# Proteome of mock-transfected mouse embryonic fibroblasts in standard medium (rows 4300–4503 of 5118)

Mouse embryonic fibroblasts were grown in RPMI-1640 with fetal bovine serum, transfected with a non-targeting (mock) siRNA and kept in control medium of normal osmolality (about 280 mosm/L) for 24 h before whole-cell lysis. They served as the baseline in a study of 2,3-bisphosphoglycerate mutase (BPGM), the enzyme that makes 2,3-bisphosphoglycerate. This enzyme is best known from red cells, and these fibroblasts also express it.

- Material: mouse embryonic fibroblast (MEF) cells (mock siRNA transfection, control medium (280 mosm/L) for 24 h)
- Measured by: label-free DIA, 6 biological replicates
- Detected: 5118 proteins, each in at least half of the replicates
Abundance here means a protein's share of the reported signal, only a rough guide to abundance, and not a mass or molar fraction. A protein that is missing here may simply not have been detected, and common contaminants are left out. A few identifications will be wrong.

{"symbol": "Carmil1", "protein_id": "Q6EDY6", "amount (ppm)": 8.2, "seen_in": "6/6"}
{"symbol": "Sars2", "protein_id": "Q9JJL8", "amount (ppm)": 8.2, "seen_in": "6/6"}
{"symbol": "Ripor1", "protein_id": "Q68FE6", "amount (ppm)": 8.2, "seen_in": "5/6"}
{"symbol": "Daam1", "protein_id": "Q8BPM0", "amount (ppm)": 8.1, "seen_in": "4/6"}
{"symbol": "Arfip2", "protein_id": "Q8K221", "amount (ppm)": 8.1, "seen_in": "5/6"}
{"symbol": "Lactb2", "protein_id": "Q99KR3", "amount (ppm)": 8.1, "seen_in": "3/6"}
{"symbol": "Inpp5f", "protein_id": "Q8CDA1", "amount (ppm)": 8.1, "seen_in": "6/6"}
{"symbol": "Thada", "protein_id": "A8C756", "amount (ppm)": 8.1, "seen_in": "5/6"}
{"symbol": "Rbm4/Rbm4b", "protein_id": "Q8C7Q4", "amount (ppm)": 8.1, "seen_in": "4/6"}
{"symbol": "Klc4", "protein_id": "Q9DBS5", "amount (ppm)": 8.1, "seen_in": "6/6"}
{"symbol": "Znf346", "protein_id": "Q9R0B7", "amount (ppm)": 8.1, "seen_in": "6/6"}
{"symbol": "Asf1a", "protein_id": "Q9CQE6", "amount (ppm)": 8, "seen_in": "6/6"}
{"symbol": "Eif1ad", "protein_id": "Q3THJ3", "amount (ppm)": 8, "seen_in": "6/6"}
{"symbol": "Akap9", "protein_id": "Q70FJ1", "amount (ppm)": 8, "seen_in": "6/6"}
{"symbol": "Trio", "protein_id": "Q0KL02", "amount (ppm)": 8, "seen_in": "6/6"}
{"symbol": "Ptx3", "protein_id": "P48759", "amount (ppm)": 8, "seen_in": "5/6"}
{"symbol": "Peg3", "protein_id": "Q3URU2", "amount (ppm)": 8, "seen_in": "6/6"}
{"symbol": "Dera", "protein_id": "Q91YP3", "amount (ppm)": 8, "seen_in": "3/6"}
{"symbol": "Zfyve27", "protein_id": "Q3TXX3", "amount (ppm)": 8, "seen_in": "6/6"}
{"symbol": "Galnt7", "protein_id": "Q80VA0", "amount (ppm)": 8, "seen_in": "5/6"}
{"symbol": "Brca1", "protein_id": "P48754", "amount (ppm)": 8, "seen_in": "6/6"}
{"symbol": "Polrmt", "protein_id": "Q8BKF1", "amount (ppm)": 8, "seen_in": "6/6"}
{"symbol": "Prr12", "protein_id": "E9PYL2", "amount (ppm)": 7.9, "seen_in": "6/6"}
{"symbol": "Gpatch11", "protein_id": "Q3UFS4", "amount (ppm)": 7.9, "seen_in": "5/6"}
{"symbol": "Dph2", "protein_id": "Q9CR25", "amount (ppm)": 7.9, "seen_in": "4/6"}
{"symbol": "Rbl1", "protein_id": "Q64701", "amount (ppm)": 7.9, "seen_in": "6/6"}
{"symbol": "Serf2", "protein_id": "P84102", "amount (ppm)": 7.9, "seen_in": "6/6"}
{"symbol": "Dennd4c", "protein_id": "A6H8H2", "amount (ppm)": 7.9, "seen_in": "6/6"}
{"symbol": "Cenpc", "protein_id": "P49452", "amount (ppm)": 7.9, "seen_in": "5/6"}
{"symbol": "Prrc1", "protein_id": "Q3UPH1", "amount (ppm)": 7.9, "seen_in": "5/6"}
{"symbol": "Mink1", "protein_id": "Q9JM52", "amount (ppm)": 7.9, "seen_in": "6/6"}
{"symbol": "Uck1", "protein_id": "P52623", "amount (ppm)": 7.8, "seen_in": "5/6"}
{"symbol": "Zcchc17", "protein_id": "Q9ESX4", "amount (ppm)": 7.8, "seen_in": "6/6"}
{"symbol": "Dbi", "protein_id": "P31786", "amount (ppm)": 7.8, "seen_in": "4/6"}
{"symbol": "Slc30a6", "protein_id": "Q8BJM5", "amount (ppm)": 7.8, "seen_in": "5/6"}
{"symbol": "Ints14", "protein_id": "Q8R3P6", "amount (ppm)": 7.8, "seen_in": "5/6"}
{"symbol": "Stx2", "protein_id": "Q00262", "amount (ppm)": 7.8, "seen_in": "5/6"}
{"symbol": "Atf7ip", "protein_id": "Q7TT18", "amount (ppm)": 7.8, "seen_in": "6/6"}
{"symbol": "Vps50", "protein_id": "Q8CI71", "amount (ppm)": 7.8, "seen_in": "5/6"}
{"symbol": "Arhgef5", "protein_id": "E9Q7D5", "amount (ppm)": 7.7, "seen_in": "6/6"}
{"symbol": "Vps4a", "protein_id": "Q8VEJ9", "amount (ppm)": 7.7, "seen_in": "3/6"}
{"symbol": "Sort1", "protein_id": "Q6PHU5", "amount (ppm)": 7.7, "seen_in": "4/6"}
{"symbol": "Slc4a7", "protein_id": "Q8BTY2", "amount (ppm)": 7.7, "seen_in": "4/6"}
{"symbol": "Arhgef18", "protein_id": "Q6P9R4", "amount (ppm)": 7.7, "seen_in": "6/6"}
{"symbol": "Uaca", "protein_id": "Q8CGB3", "amount (ppm)": 7.7, "seen_in": "6/6"}
{"symbol": "Mtmr2", "protein_id": "Q9Z2D1", "amount (ppm)": 7.7, "seen_in": "5/6"}
{"symbol": "Fiz1", "protein_id": "Q9WTJ4", "amount (ppm)": 7.7, "seen_in": "6/6"}
{"symbol": "Pphln1", "protein_id": "Q8K2H1", "amount (ppm)": 7.7, "seen_in": "4/6"}
{"symbol": "C2cd2", "protein_id": "E9Q3C1", "amount (ppm)": 7.7, "seen_in": "5/6"}
{"symbol": "Spag5", "protein_id": "Q7TME2", "amount (ppm)": 7.6, "seen_in": "5/6"}
{"symbol": "Akap10", "protein_id": "O88845", "amount (ppm)": 7.6, "seen_in": "6/6"}
{"symbol": "Dnajc19", "protein_id": "Q9CQV7", "amount (ppm)": 7.6, "seen_in": "5/6"}
{"symbol": "Gprin3", "protein_id": "Q8BWS5", "amount (ppm)": 7.6, "seen_in": "6/6"}
{"symbol": "Nrde2", "protein_id": "Q80XC6", "amount (ppm)": 7.6, "seen_in": "6/6"}
{"symbol": "Gpsm1", "protein_id": "Q6IR34", "amount (ppm)": 7.6, "seen_in": "6/6"}
{"symbol": "Tbl1xr1", "protein_id": "Q8BHJ5", "amount (ppm)": 7.6, "seen_in": "6/6"}
{"symbol": "Sms", "protein_id": "P97355", "amount (ppm)": 7.6, "seen_in": "6/6"}
{"symbol": "Optn", "protein_id": "Q8K3K8", "amount (ppm)": 7.6, "seen_in": "6/6"}
{"symbol": "Itm2b", "protein_id": "O89051", "amount (ppm)": 7.6, "seen_in": "4/6"}
{"symbol": "Med19", "protein_id": "Q8C1S0", "amount (ppm)": 7.6, "seen_in": "5/6"}
{"symbol": "Abl2", "protein_id": "Q4JIM5", "amount (ppm)": 7.6, "seen_in": "6/6"}
{"symbol": "Camsap2", "protein_id": "Q8C1B1", "amount (ppm)": 7.6, "seen_in": "5/6"}
{"symbol": "Rrp36", "protein_id": "Q3UFY0", "amount (ppm)": 7.6, "seen_in": "6/6"}
{"symbol": "Cemip2", "protein_id": "Q5FWI3", "amount (ppm)": 7.6, "seen_in": "6/6"}
{"symbol": "Epb41l5", "protein_id": "Q8BGS1", "amount (ppm)": 7.5, "seen_in": "6/6"}
{"symbol": "Tsc22d4", "protein_id": "Q9EQN3", "amount (ppm)": 7.5, "seen_in": "6/6"}
{"symbol": "Golph3l", "protein_id": "Q8R088", "amount (ppm)": 7.5, "seen_in": "6/6"}
{"symbol": "Armh3", "protein_id": "Q6PD19", "amount (ppm)": 7.5, "seen_in": "5/6"}
{"symbol": "Enoph1", "protein_id": "Q8BGB7", "amount (ppm)": 7.5, "seen_in": "6/6"}
{"symbol": "Ap4m1", "protein_id": "Q9JKC7", "amount (ppm)": 7.5, "seen_in": "5/6"}
{"symbol": "Cryz", "protein_id": "P47199", "amount (ppm)": 7.5, "seen_in": "6/6"}
{"symbol": "Dcbld2", "protein_id": "Q91ZV3", "amount (ppm)": 7.5, "seen_in": "4/6"}
{"symbol": "Zdhhc13", "protein_id": "Q9CWU2", "amount (ppm)": 7.5, "seen_in": "3/6"}
{"symbol": "Pef1", "protein_id": "Q8BFY6", "amount (ppm)": 7.4, "seen_in": "5/6"}
{"symbol": "Fnta", "protein_id": "Q61239", "amount (ppm)": 7.4, "seen_in": "6/6"}
{"symbol": "Cpped1", "protein_id": "Q8BFS6", "amount (ppm)": 7.4, "seen_in": "6/6"}
{"symbol": "Phc3", "protein_id": "Q8CHP6", "amount (ppm)": 7.4, "seen_in": "5/6"}
{"symbol": "Mkrn2", "protein_id": "Q9ERV1", "amount (ppm)": 7.4, "seen_in": "6/6"}
{"symbol": "Sumo3", "protein_id": "Q9Z172", "amount (ppm)": 7.4, "seen_in": "6/6"}
{"symbol": "Recql", "protein_id": "Q9Z129", "amount (ppm)": 7.3, "seen_in": "6/6"}
{"symbol": "Katnb1", "protein_id": "Q8BG40", "amount (ppm)": 7.3, "seen_in": "6/6"}
{"symbol": "Mtmr6", "protein_id": "Q8VE11", "amount (ppm)": 7.3, "seen_in": "4/6"}
{"symbol": "Cenpq", "protein_id": "Q9CPQ5", "amount (ppm)": 7.3, "seen_in": "5/6"}
{"symbol": "Focad", "protein_id": "A2AKG8", "amount (ppm)": 7.3, "seen_in": "6/6"}
{"symbol": "Kif3b", "protein_id": "Q61771", "amount (ppm)": 7.3, "seen_in": "6/6"}
{"symbol": "Rai1", "protein_id": "Q61818", "amount (ppm)": 7.3, "seen_in": "6/6"}
{"symbol": "Dnajc5", "protein_id": "P60904", "amount (ppm)": 7.3, "seen_in": "6/6"}
{"symbol": "Tbc1d31", "protein_id": "Q6NXY1", "amount (ppm)": 7.3, "seen_in": "4/6"}
{"symbol": "Dyrk1a", "protein_id": "Q61214", "amount (ppm)": 7.3, "seen_in": "4/6"}
{"symbol": "Ifrd1", "protein_id": "P19182", "amount (ppm)": 7.3, "seen_in": "6/6"}
{"symbol": "Mtnd4", "protein_id": "P03911", "amount (ppm)": 7.3, "seen_in": "4/6"}
{"symbol": "Bag4", "protein_id": "Q8CI61", "amount (ppm)": 7.3, "seen_in": "6/6"}
{"symbol": "Selenon", "protein_id": "D3Z2R5", "amount (ppm)": 7.3, "seen_in": "4/6"}
{"symbol": "Dbr1", "protein_id": "Q923B1", "amount (ppm)": 7.3, "seen_in": "6/6"}
{"symbol": "Tbpl1", "protein_id": "P62340", "amount (ppm)": 7.2, "seen_in": "6/6"}
{"symbol": "Spg21", "protein_id": "Q9CQC8", "amount (ppm)": 7.2, "seen_in": "6/6"}
{"symbol": "Orc5", "protein_id": "Q9WUV0", "amount (ppm)": 7.2, "seen_in": "5/6"}
{"symbol": "Ptpn6", "protein_id": "P29351", "amount (ppm)": 7.2, "seen_in": "6/6"}
{"symbol": "Zfp36l2", "protein_id": "P23949", "amount (ppm)": 7.2, "seen_in": "6/6"}
{"symbol": "Akap12", "protein_id": "Q9WTQ5", "amount (ppm)": 7.2, "seen_in": "6/6"}
{"symbol": "Fosl1", "protein_id": "P48755", "amount (ppm)": 7.2, "seen_in": "6/6"}
{"symbol": "Pex11b", "protein_id": "Q9Z210", "amount (ppm)": 7.2, "seen_in": "4/6"}
{"symbol": "Lamtor3", "protein_id": "O88653", "amount (ppm)": 7.2, "seen_in": "6/6"}
{"symbol": "Gstz1", "protein_id": "Q9WVL0", "amount (ppm)": 7.2, "seen_in": "4/6"}
{"symbol": "Samd4b", "protein_id": "Q80XS6", "amount (ppm)": 7.1, "seen_in": "5/6"}
{"symbol": "Hacd2", "protein_id": "Q9D3B1", "amount (ppm)": 7.1, "seen_in": "4/6"}
{"symbol": "Kdm6a", "protein_id": "O70546", "amount (ppm)": 7.1, "seen_in": "6/6"}
{"symbol": "Tnrc6b", "protein_id": "Q8BKI2", "amount (ppm)": 7.1, "seen_in": "6/6"}
{"symbol": "Ptgs2", "protein_id": "Q05769", "amount (ppm)": 7.1, "seen_in": "6/6"}
{"symbol": "Hspa12b", "protein_id": "Q9CZJ2", "amount (ppm)": 7.1, "seen_in": "4/6"}
{"symbol": "Leng8", "protein_id": "Q8CBY3", "amount (ppm)": 7.1, "seen_in": "4/6"}
{"symbol": "Ppp6r1", "protein_id": "Q7TSI3", "amount (ppm)": 7.1, "seen_in": "6/6"}
{"symbol": "Sp1", "protein_id": "O89090", "amount (ppm)": 7.1, "seen_in": "6/6"}
{"symbol": "Tgs1", "protein_id": "Q923W1", "amount (ppm)": 7.1, "seen_in": "6/6"}
{"symbol": "Ipo13", "protein_id": "Q8K0C1", "amount (ppm)": 7, "seen_in": "6/6"}
{"symbol": "Arfgef1", "protein_id": "G3X9K3", "amount (ppm)": 7, "seen_in": "5/6"}
{"symbol": "Plgrkt", "protein_id": "Q9D3P8", "amount (ppm)": 7, "seen_in": "4/6"}
{"symbol": "Irf3", "protein_id": "P70671", "amount (ppm)": 7, "seen_in": "6/6"}
{"symbol": "Cyp2s1", "protein_id": "Q9DBX6", "amount (ppm)": 7, "seen_in": "5/6"}
{"symbol": "Sema4b", "protein_id": "Q62179", "amount (ppm)": 7, "seen_in": "6/6"}
{"symbol": "Akt2", "protein_id": "Q60823", "amount (ppm)": 7, "seen_in": "6/6"}
{"symbol": "Tmed1", "protein_id": "Q3V009", "amount (ppm)": 7, "seen_in": "4/6"}
{"symbol": "Fn3krp", "protein_id": "Q8K274", "amount (ppm)": 6.9, "seen_in": "5/6"}
{"symbol": "Mindy1", "protein_id": "Q76LS9", "amount (ppm)": 6.9, "seen_in": "6/6"}
{"symbol": "Wdfy3", "protein_id": "Q6VNB8", "amount (ppm)": 6.8, "seen_in": "6/6"}
{"symbol": "Malsu1", "protein_id": "Q9CWV0", "amount (ppm)": 6.8, "seen_in": "5/6"}
{"symbol": "Stau2", "protein_id": "Q8CJ67", "amount (ppm)": 6.8, "seen_in": "6/6"}
{"symbol": "Tut7", "protein_id": "Q5BLK4", "amount (ppm)": 6.8, "seen_in": "6/6"}
{"symbol": "Zfand5", "protein_id": "O88878", "amount (ppm)": 6.8, "seen_in": "6/6"}
{"symbol": "Psmg4", "protein_id": "P0C7N9", "amount (ppm)": 6.8, "seen_in": "5/6"}
{"symbol": "Prpf18", "protein_id": "Q8BM39", "amount (ppm)": 6.8, "seen_in": "5/6"}
{"symbol": "Efr3a", "protein_id": "Q8BG67", "amount (ppm)": 6.8, "seen_in": "4/6"}
{"symbol": "Terf2", "protein_id": "O35144", "amount (ppm)": 6.8, "seen_in": "6/6"}
{"symbol": "Ccdc186", "protein_id": "Q8C9S4", "amount (ppm)": 6.8, "seen_in": "6/6"}
{"symbol": "Ercc3", "protein_id": "P49135", "amount (ppm)": 6.7, "seen_in": "5/6"}
{"symbol": "Pop7", "protein_id": "Q9DCH2", "amount (ppm)": 6.7, "seen_in": "4/6"}
{"symbol": "Bcs1l", "protein_id": "Q9CZP5", "amount (ppm)": 6.7, "seen_in": "6/6"}
{"symbol": "Atp9b", "protein_id": "P98195", "amount (ppm)": 6.7, "seen_in": "5/6"}
{"symbol": "Mpg", "protein_id": "Q04841", "amount (ppm)": 6.7, "seen_in": "6/6"}
{"symbol": "Atn1", "protein_id": "O35126", "amount (ppm)": 6.6, "seen_in": "6/6"}
{"symbol": "Smad5", "protein_id": "P97454", "amount (ppm)": 6.6, "seen_in": "6/6"}
{"symbol": "Tp53bp2", "protein_id": "Q8CG79", "amount (ppm)": 6.6, "seen_in": "6/6"}
{"symbol": "Nup62", "protein_id": "Q63850", "amount (ppm)": 6.6, "seen_in": "5/6"}
{"symbol": "Bsdc1", "protein_id": "Q80Y55", "amount (ppm)": 6.6, "seen_in": "6/6"}
{"symbol": "Mrps24", "protein_id": "Q9CQV5", "amount (ppm)": 6.6, "seen_in": "3/6"}
{"symbol": "Ugt1a7", "protein_id": "Q6ZQM8", "amount (ppm)": 6.6, "seen_in": "6/6"}
{"symbol": "Mier1", "protein_id": "Q5UAK0", "amount (ppm)": 6.6, "seen_in": "6/6"}
{"symbol": "Smyd3", "protein_id": "Q9CWR2", "amount (ppm)": 6.6, "seen_in": "4/6"}
{"symbol": "Pkp3", "protein_id": "Q9QY23", "amount (ppm)": 6.6, "seen_in": "3/6"}
{"symbol": "Pip5k1a", "protein_id": "P70182", "amount (ppm)": 6.5, "seen_in": "6/6"}
{"symbol": "Sec14l1", "protein_id": "A8Y5H7", "amount (ppm)": 6.5, "seen_in": "6/6"}
{"symbol": "Eif2d", "protein_id": "Q61211", "amount (ppm)": 6.5, "seen_in": "6/6"}
{"symbol": "Slc12a9", "protein_id": "Q99MR3", "amount (ppm)": 6.5, "seen_in": "4/6"}
{"symbol": "Smarcal1", "protein_id": "Q8BJL0", "amount (ppm)": 6.5, "seen_in": "6/6"}
{"symbol": "Znrd2", "protein_id": "P56873", "amount (ppm)": 6.5, "seen_in": "6/6"}
{"symbol": "Psmd10", "protein_id": "Q9Z2X2", "amount (ppm)": 6.5, "seen_in": "6/6"}
{"symbol": "Ascc1", "protein_id": "Q9D8Z1", "amount (ppm)": 6.5, "seen_in": "5/6"}
{"symbol": "Pcmt1", "protein_id": "P23506", "amount (ppm)": 6.5, "seen_in": "6/6"}
{"symbol": "Hgh1", "protein_id": "Q8C3I8", "amount (ppm)": 6.5, "seen_in": "5/6"}
{"symbol": "Cnnm3", "protein_id": "Q32NY4", "amount (ppm)": 6.5, "seen_in": "6/6"}
{"symbol": "Fzr1", "protein_id": "Q9R1K5", "amount (ppm)": 6.5, "seen_in": "6/6"}
{"symbol": "Ptdss1", "protein_id": "Q99LH2", "amount (ppm)": 6.5, "seen_in": "3/6"}
{"symbol": "Hcfc2", "protein_id": "Q9D968", "amount (ppm)": 6.5, "seen_in": "4/6"}
{"symbol": "Kdm5c", "protein_id": "P41230", "amount (ppm)": 6.5, "seen_in": "6/6"}
{"symbol": "Hmces", "protein_id": "Q8R1M0", "amount (ppm)": 6.4, "seen_in": "6/6"}
{"symbol": "Stard13", "protein_id": "Q923Q2", "amount (ppm)": 6.4, "seen_in": "4/6"}
{"symbol": "Sp2", "protein_id": "Q9D2H6", "amount (ppm)": 6.4, "seen_in": "5/6"}
{"symbol": "Rcc1l", "protein_id": "Q9CYF5", "amount (ppm)": 6.4, "seen_in": "6/6"}
{"symbol": "N4bp1", "protein_id": "Q6A037", "amount (ppm)": 6.4, "seen_in": "6/6"}
{"symbol": "Maz", "protein_id": "P56671", "amount (ppm)": 6.4, "seen_in": "6/6"}
{"symbol": "Cenpe", "protein_id": "Q6RT24", "amount (ppm)": 6.4, "seen_in": "6/6"}
{"symbol": "Zbtb7a", "protein_id": "O88939", "amount (ppm)": 6.4, "seen_in": "5/6"}
{"symbol": "Kifap3", "protein_id": "P70188", "amount (ppm)": 6.4, "seen_in": "5/6"}
{"symbol": "Gde1", "protein_id": "Q9JL56", "amount (ppm)": 6.4, "seen_in": "6/6"}
{"symbol": "Fzd6", "protein_id": "Q61089", "amount (ppm)": 6.4, "seen_in": "5/6"}
{"symbol": "Atm", "protein_id": "Q62388", "amount (ppm)": 6.3, "seen_in": "6/6"}
{"symbol": "Cdc42ep4", "protein_id": "Q9JM96", "amount (ppm)": 6.3, "seen_in": "6/6"}
{"symbol": "Tmem65", "protein_id": "Q4VAE3", "amount (ppm)": 6.3, "seen_in": "6/6"}
{"symbol": "Zmynd11", "protein_id": "Q8R5C8", "amount (ppm)": 6.3, "seen_in": "3/6"}
{"symbol": "Pot1", "protein_id": "Q91WC1", "amount (ppm)": 6.3, "seen_in": "6/6"}
{"symbol": "Arih2", "protein_id": "Q9Z1K6", "amount (ppm)": 6.3, "seen_in": "6/6"}
{"symbol": "Nhsl3", "protein_id": "A2A7S8", "amount (ppm)": 6.3, "seen_in": "6/6"}
{"symbol": "Stat6", "protein_id": "P52633", "amount (ppm)": 6.3, "seen_in": "6/6"}
{"symbol": "Haus3", "protein_id": "Q8QZX2", "amount (ppm)": 6.3, "seen_in": "4/6"}
{"symbol": "Aplp2", "protein_id": "Q06335", "amount (ppm)": 6.3, "seen_in": "3/6"}
{"symbol": "Suv39h1", "protein_id": "O54864", "amount (ppm)": 6.3, "seen_in": "6/6"}
{"symbol": "Hebp1", "protein_id": "Q9R257", "amount (ppm)": 6.3, "seen_in": "6/6"}
{"symbol": "Stk10", "protein_id": "O55098", "amount (ppm)": 6.3, "seen_in": "6/6"}
{"symbol": "Kdm3a", "protein_id": "Q6PCM1", "amount (ppm)": 6.3, "seen_in": "5/6"}
{"symbol": "Plekhg3", "protein_id": "Q4VAC9", "amount (ppm)": 6.3, "seen_in": "6/6"}
{"symbol": "Trim23", "protein_id": "Q8BGX0", "amount (ppm)": 6.2, "seen_in": "3/6"}
{"symbol": "Arl6", "protein_id": "O88848", "amount (ppm)": 6.2, "seen_in": "3/6"}
{"symbol": "Palm3", "protein_id": "A2TJV2", "amount (ppm)": 6.2, "seen_in": "6/6"}
{"symbol": "Msrb3", "protein_id": "Q8BU85", "amount (ppm)": 6.2, "seen_in": "4/6"}
{"symbol": "Fam193b", "protein_id": "Q3U2K0", "amount (ppm)": 6.2, "seen_in": "6/6"}
{"symbol": "Mfsd1", "protein_id": "Q9DC37", "amount (ppm)": 6.1, "seen_in": "6/6"}
{"symbol": "Pmf1", "protein_id": "Q9CPV5", "amount (ppm)": 6.1, "seen_in": "6/6"}
{"symbol": "Crat", "protein_id": "P47934", "amount (ppm)": 6.1, "seen_in": "5/6"}
{"symbol": "Arhgef40", "protein_id": "Q3UPH7", "amount (ppm)": 6.1, "seen_in": "5/6"}
{"symbol": "P2rx4", "protein_id": "Q9JJX6", "amount (ppm)": 6.1, "seen_in": "4/6"}
{"symbol": "Htt", "protein_id": "P42859", "amount (ppm)": 6.1, "seen_in": "6/6"}
{"symbol": "Isg20", "protein_id": "Q9JL16", "amount (ppm)": 6.1, "seen_in": "5/6"}
{"symbol": "Kyat3", "protein_id": "Q71RI9", "amount (ppm)": 6.1, "seen_in": "4/6"}
{"symbol": "Znf740", "protein_id": "Q6NZQ6", "amount (ppm)": 6.1, "seen_in": "5/6"}